**Drosophila melanogaster SPH93 (Phenoloxidase-activating factor 2)**

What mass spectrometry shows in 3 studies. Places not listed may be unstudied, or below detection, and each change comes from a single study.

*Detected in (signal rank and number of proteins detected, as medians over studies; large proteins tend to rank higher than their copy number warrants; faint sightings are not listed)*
  prepupa | #1300 of 6900 (1 study)

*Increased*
  POLγ exonuclease-deficient mtDNA mutator vs tamas wild-type control, in fat body of third instar Drosophila melanogaster larvae: 11-fold (n=4)
  POLγ exonuclease-deficient mtDNA mutator vs tamas wild-type control, in whole third instar Drosophila melanogaster larvae: 20-fold (n=4)

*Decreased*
  heterozygous atg2 mutation vs mtDNA mutator alone, in whole third instar Drosophila melanogaster larvae: 2.5-fold (n=4)
  Lsp2 knockdown vs control, in Drosophila melanogaster prepupae: 1.6-fold (n=6)

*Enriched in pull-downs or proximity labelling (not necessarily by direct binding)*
  Golgi Mgat2-TurboID vs cytosolic V5-TurboID, in biotinylated proteins pulled down from larval hemolymph of Drosophila melanogaster expressing a biotin ligase in the fat body: quantified only in Golgi Mgat2-TurboID (n=3)